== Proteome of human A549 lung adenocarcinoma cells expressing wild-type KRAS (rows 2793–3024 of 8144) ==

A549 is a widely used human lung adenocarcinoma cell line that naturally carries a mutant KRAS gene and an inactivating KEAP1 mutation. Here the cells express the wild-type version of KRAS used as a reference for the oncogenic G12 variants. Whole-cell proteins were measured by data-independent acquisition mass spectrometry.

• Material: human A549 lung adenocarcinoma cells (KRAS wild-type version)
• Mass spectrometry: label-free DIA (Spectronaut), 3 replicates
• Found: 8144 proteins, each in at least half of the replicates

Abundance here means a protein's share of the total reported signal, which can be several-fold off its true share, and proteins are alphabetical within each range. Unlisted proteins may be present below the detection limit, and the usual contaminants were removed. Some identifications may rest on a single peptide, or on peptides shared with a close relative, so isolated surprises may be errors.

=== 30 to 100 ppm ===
Gene name	Protein
ABCB7	Iron-sulfur clusters transporter ABCB7, mitochondrial
ADGRV1	Adhesion G-protein coupled receptor V1
AGO2	Protein argonaute-2
AGPAT3	1-acyl-sn-glycerol-3-phosphate acyltransferase gamma
AKT2	RAC-beta serine/threonine-protein kinase
ALG1	Chitobiosyldiphosphodolichol beta-mannosyltransferase
ANKRD17	Ankyrin repeat domain-containing protein 17
ANTXR1	Anthrax toxin receptor 1
APOBEC3C	DNA dC->dU-editing enzyme APOBEC-3C
ARAP1	Arf-GAP with Rho-GAP domain, ANK repeat and PH domain-containing protein 1
ARFGEF1	Brefeldin A-inhibited guanine nucleotide-exchange protein 1
ARL6IP4	ADP-ribosylation factor-like protein 6-interacting protein 4
ARMC8	Armadillo repeat-containing protein 8
ASCC3	Activating signal cointegrator 1 complex subunit 3
ASPM	Abnormal spindle-like microcephaly-associated protein
ATP6AP1	V-type proton ATPase subunit S1
ATXN2	Ataxin-2
ATXN3	Ataxin-3
AURKA	Aurora kinase A
BCAR1	Breast cancer anti-estrogen resistance protein 1
CAMKK2	Calcium/calmodulin-dependent protein kinase kinase 2
CAMSAP1	Calmodulin-regulated spectrin-associated protein 1
CARMIL1	F-actin-uncapping protein LRRC16A
CARS2	Probable cysteine--tRNA ligase, mitochondrial
CASK	Peripheral plasma membrane protein CASK
CASP3	Caspase-3
CBS	Cystathionine beta-synthase
CC2D1A	Coiled-coil and C2 domain-containing protein 1A
CCNB1	G2/mitotic-specific cyclin-B1
CCS	Copper chaperone for superoxide dismutase
CENPE	Centromere-associated protein E
CEP170	Centrosomal protein of 170 kDa
CHMP1A	Charged multivesicular body protein 1a
CHMP2B	Charged multivesicular body protein 2b
CHMP7	Charged multivesicular body protein 7
CLCC1	Chloride channel CLIC-like protein 1
CLP1	Polyribonucleotide 5'-hydroxyl-kinase Clp1
CMAS	N-acylneuraminate cytidylyltransferase
CMTM3	CKLF-like MARVEL transmembrane domain-containing protein 3
COG5	Conserved oligomeric Golgi complex subunit 5
COMMD3	COMM domain-containing protein 3
COPS7A	COP9 signalosome complex subunit 7a
CORO7	Coronin-7
COX7C	Cytochrome c oxidase subunit 7C, mitochondrial
CTDP1	RNA polymerase II subunit A C-terminal domain phosphatase
CUL5	Cullin-5
DCAF8	DDB1- and CUL4-associated factor 8
DDX24	ATP-dependent RNA helicase DDX24
DENND10	DENN domain-containing protein 10
DHPS	Deoxyhypusine synthase
DHRS2	Dehydrogenase/reductase SDR family member 2, mitochondrial
DHX29	ATP-dependent RNA helicase DHX29
DHX38	Pre-mRNA-splicing factor ATP-dependent RNA helicase PRP16
DIS3L2	DIS3-like exonuclease 2
DLGAP5	Disks large-associated protein 5
DNAJB4	DnaJ homolog subfamily B member 4
DNAJC8	DnaJ homolog subfamily C member 8
DOCK1	Dedicator of cytokinesis protein 1
DOCK7	Dedicator of cytokinesis protein 7
DPP7	Dipeptidyl peptidase 2
EI24	Etoposide-induced protein 2.4 homolog
ELOVL1	Very long chain fatty acid elongase 1
ELP6	Elongator complex protein 6
EMC10	ER membrane protein complex subunit 10
EPB41	Protein 4.1
EPM2AIP1	EPM2A-interacting protein 1
ERBIN	Erbin
EXOC2	Exocyst complex component 2
FBXO17	F-box only protein 17
FBXO30	F-box only protein 30
FGFR1	Fibroblast growth factor receptor 1
FHOD1	FH1/FH2 domain-containing protein 1
FITM2	Acyl-coenzyme A diphosphatase FITM2
FKBP2	Peptidyl-prolyl cis-trans isomerase FKBP2
FMNL2	Formin-like protein 2
GALNT1	Polypeptide N-acetylgalactosaminyltransferase 1
GINS2	DNA replication complex GINS protein PSF2
GINS4	DNA replication complex GINS protein SLD5
GLMN	Glomulin
GNG5	Guanine nucleotide-binding protein G(I)/G(S)/G(O) subunit gamma-5
GOSR2	Golgi SNAP receptor complex member 2
GPAT4	Glycerol-3-phosphate acyltransferase 4
GPD1L	Glycerol-3-phosphate dehydrogenase 1-like protein
GUK1	Guanylate kinase
HAUS6	HAUS augmin-like complex subunit 6
HAX1	HCLS1-associated protein X-1
HEATR6	HEAT repeat-containing protein 6
HSP90AA4P	Putative heat shock protein HSP 90-alpha A4
IDUA	Alpha-L-iduronidase
IFT27	Intraflagellar transport protein 27 homolog
INTS13	Integrator complex subunit 13
INTS3	Integrator complex subunit 3
ITPK1	Inositol-tetrakisphosphate 1-kinase
KDM3A	Lysine-specific demethylase 3A
KIFC3	Kinesin-like protein KIFC3
LANCL2	LanC-like protein 2
LIG3	DNA ligase 3
LIMCH1	LIM and calponin homology domains-containing protein 1
LSM2	U6 snRNA-associated Sm-like protein LSm2
LTN1	E3 ubiquitin-protein ligase listerin
MAP2K4	Dual specificity mitogen-activated protein kinase kinase 4
MIA2	Melanoma inhibitory activity protein 2
MICAL2	[F-actin]-monooxygenase MICAL2
MIEN1	Migration and invasion enhancer 1
MOV10	Helicase MOV-10
MPC2	Mitochondrial pyruvate carrier 2
MPP2	MAGUK p55 subfamily member 2
MRPL14	Large ribosomal subunit protein uL14m
MRPL40	Large ribosomal subunit protein mL40
MRPS18B	Small ribosomal subunit protein mS40
MRPS30	Large ribosomal subunit protein mL65
MSI2	RNA-binding protein Musashi homolog 2
MT-CYB	Cytochrome b
MT-ND1	NADH-ubiquinone oxidoreductase chain 1
MT-ND2	NADH-ubiquinone oxidoreductase chain 2
MYO1F	Unconventional myosin-If
NAA35	N-alpha-acetyltransferase 35, NatC auxiliary subunit
NBAS	NBAS subunit of NRZ tethering complex
NDUFB6	NADH dehydrogenase [ubiquinone] 1 beta subcomplex subunit 6
NELFE	Negative elongation factor E
NEMF	Ribosome quality control complex subunit NEMF
NF1	Neurofibromin
NFU1	NFU1 iron-sulfur cluster scaffold homolog, mitochondrial
NIFK	MKI67 FHA domain-interacting nucleolar phosphoprotein
NME2P1	Putative nucleoside diphosphate kinase
NOB1	RNA-binding protein NOB1
NOL10	Nucleolar protein 10
NOL3	Nucleolar protein 3
NOL9	Polynucleotide 5'-hydroxyl-kinase NOL9
NQO2	Ribosyldihydronicotinamide dehydrogenase [quinone]
NRCAM	Neuronal cell adhesion molecule
NUDCD3	NudC domain-containing protein 3
NXF1	Nuclear RNA export factor 1
ODR4	Protein odr-4 homolog
OTULIN	Ubiquitin thioesterase otulin
P3H1	Prolyl 3-hydroxylase 1
PARVB	Beta-parvin
PCID2	PCI domain-containing protein 2
PCYT1A	Choline-phosphate cytidylyltransferase A
PDPR	Pyruvate dehydrogenase phosphatase regulatory subunit, mitochondrial
PEX6	Peroxisomal ATPase PEX6
PFDN5	Prefoldin subunit 5
PHAX	Phosphorylated adapter RNA export protein
PIGT	GPI-anchor transamidase component PIGT
PIN1	Peptidyl-prolyl cis-trans isomerase NIMA-interacting 1
PIP4K2A	Phosphatidylinositol 5-phosphate 4-kinase type-2 alpha
PKD2	Polycystin-2
PLXNB2	Plexin-B2
POLD3	DNA polymerase delta subunit 3
POLE3	DNA polymerase epsilon subunit 3
PPM1B	Protein phosphatase 1B
PPP1R13L	RelA-associated inhibitor
PPP1R21	Protein phosphatase 1 regulatory subunit 21
PREPL	Prolyl endopeptidase-like
PREX1	Phosphatidylinositol 3,4,5-trisphosphate-dependent Rac exchanger 1 protein
PRKCI	Protein kinase C iota type
PRKRA	Interferon-inducible double-stranded RNA-dependent protein kinase activator A
PRNP	
PTP4A1	Protein tyrosine phosphatase type IVA 1
PUM2	Pumilio homolog 2
PWP1	Periodic tryptophan protein 1 homolog
RABGAP1	Rab GTPase-activating protein 1
RAE1	mRNA export factor RAE1
RBM10	
RBM28	RNA-binding protein 28
RBPMS	RNA-binding protein with multiple splicing
RETSAT	All-trans-retinol 13,14-reductase
RFT1	Man(5)GlcNAc(2)-PP-dolichol translocation protein RFT1
ROMO1	Reactive oxygen species modulator 1
RPRD1A	Regulation of nuclear pre-mRNA domain-containing protein 1A
RRM2B	Ribonucleoside-diphosphate reductase subunit M2 B
RRP15	RRP15-like protein
SAFB2	Scaffold attachment factor B2
SEPTIN10	Septin-10
SHC1	SHC-transforming protein 1
SIGMAR1	Sigma non-opioid intracellular receptor 1
SLC30A7	Zinc transporter 7
SLC35B2	Adenosine 3'-phospho 5'-phosphosulfate transporter 1
SLTM	SAFB-like transcription modulator
SLX9	Ribosome biogenesis protein SLX9 homolog
SMARCA5	SWI/SNF-related matrix-associated actin-dependent regulator of chromatin subfamily A member 5
SMARCC2	SWI/SNF complex subunit SMARCC2
SMG9	Nonsense-mediated mRNA decay factor SMG9
SMYD5	Protein-lysine N-trimethyltransferase SMYD5
SNF8	Vacuolar-sorting protein SNF8
SPAG5	Sperm-associated antigen 5
SPPL2A	Signal peptide peptidase-like 2A
SQLE	Squalene monooxygenase
SREK1	Splicing regulatory glutamine/lysine-rich protein 1
SRPK1	SRSF protein kinase 1
SRPK2	SRSF protein kinase 2
SRPRA	Signal recognition particle receptor subunit alpha
SRSF5	Serine/arginine-rich splicing factor 5
STK26	Serine/threonine-protein kinase 26
STRN	Striatin
STXBP2	Syntaxin-binding protein 2
TACO1	Translational activator of cytochrome c oxidase 1
TAOK1	Serine/threonine-protein kinase TAO1
TATDN1	Deoxyribonuclease TATDN1
TBC1D17	TBC1 domain family member 17
TBC1D22A	TBC1 domain family member 22A
TFIP11	Tuftelin-interacting protein 11
TLE1	Transducin-like enhancer protein 1
TMEM126A	Transmembrane protein 126A
TMEM245	Transmembrane protein 245
TP53RK	EKC/KEOPS complex subunit TP53RK
TRIM4	E3 ubiquitin-protein ligase TRIM4
TSEN15	tRNA-splicing endonuclease subunit Sen15
TSG101	Tumor susceptibility gene 101 protein
TSR2	Pre-rRNA-processing protein TSR2 homolog
TTC19	Tetratricopeptide repeat protein 19, mitochondrial
TXLNA	Alpha-taxilin
UBAC2	Ubiquitin-associated domain-containing protein 2
UBE2G1	Ubiquitin-conjugating enzyme E2 G1
UBE2Q1	Ubiquitin-conjugating enzyme E2 Q1
UBE4B	Ubiquitin conjugation factor E4 B
UBQLN4	Ubiquilin-4
UBR5	E3 ubiquitin-protein ligase UBR5
UBR7	Putative E3 ubiquitin-protein ligase UBR7
UNG	Uracil-DNA glycosylase
USP3	Ubiquitin carboxyl-terminal hydrolase 3
UXT	Protein UXT
VLDLR	Very low-density lipoprotein receptor
VPS18	Vacuolar protein sorting-associated protein 18 homolog
WDR26	WD repeat-containing protein 26
WDR43	WD repeat-containing protein 43
WDR48	WD repeat-containing protein 48
WDR55	WD repeat-containing protein 55
XPNPEP3	Xaa-Pro aminopeptidase 3
YTHDF2	YTH domain-containing family protein 2
ZNF326	DBIRD complex subunit ZNF326
ZNHIT2	Zinc finger HIT domain-containing protein 2